FAM81A Protein FAM81A in Homo sapiens [Q8TBF8]

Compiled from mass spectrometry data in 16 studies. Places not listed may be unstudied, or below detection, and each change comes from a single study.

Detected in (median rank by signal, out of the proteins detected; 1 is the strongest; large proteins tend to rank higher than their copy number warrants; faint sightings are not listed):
- tonsil: no. 460 of 2200 (1 study)
- prefrontal cortex: no. 1100 of 8500 (1 study)
- prostate: no. 830 of 2500 (1 study)
- perirhinal cortex: no. 1300 of 4900 (1 study)
- entorhinal cortex: no. 1800 of 4800 (1 study)
- temporal cortex: no. 2000 of 4800 (2 studies, 1800 to 2200)
- brain: no. 2200 of 5100 (1 study)
- white matter: no. 2700 of 6900 (1 study)
- cerebral cortex: no. 2300 of 4200 (2 studies, 1300 to 3400)
- frontal cortex: no. 2700 of 5100 (2 studies, 2300 to 3000)
- CA1 region of hippocampus: no. 2900 of 5300 (1 study)
- hippocampus: no. 3000 of 4700 (2 studies, 2800 to 3200)

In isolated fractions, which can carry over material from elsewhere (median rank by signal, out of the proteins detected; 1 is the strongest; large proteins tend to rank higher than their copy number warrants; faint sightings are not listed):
- cerebral cortex, synaptoneurosomes: no. 1400 of 5400 (1 study)
- angular gyrus, sarkosyl-insoluble fraction: no. 2100 of 7500 (1 study)

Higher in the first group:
- human ReNcell neural stem cells differentiated into neurons | day 3 vs day 0 of neuronal induction, 2D culture | 1.4x (n=2)
- human ReNcell neural stem cells differentiated into neurons | day 8 vs day 0 of neuronal induction, 2D culture | 1.5x (n=2)
- human ReNcell neural stem cells differentiated into neurons | day 18 vs day 0 of neuronal induction, 2D culture | 1.7x (n=2)
- human ReNcell neural stem cells differentiated into neurons | day 8 vs day 0 of neuronal induction, 3D culture | 1.4x (n=2)

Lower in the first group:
- human NCI-H1944 lung adenocarcinoma cells | IFN-γ (24 h) vs no IFN-γ, both with negative control siRNA | 1.8x (n=3)
- laser-microdissected grey matter of temporal cortex from human post-mortem brain | semantic dementia vs non-demented controls | 2x (n=22)

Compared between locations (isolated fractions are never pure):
- laser-microdissected formalin-fixed post-mortem human brain tissue | white matter vs cortex in control brain | 2.4x lower (n=3)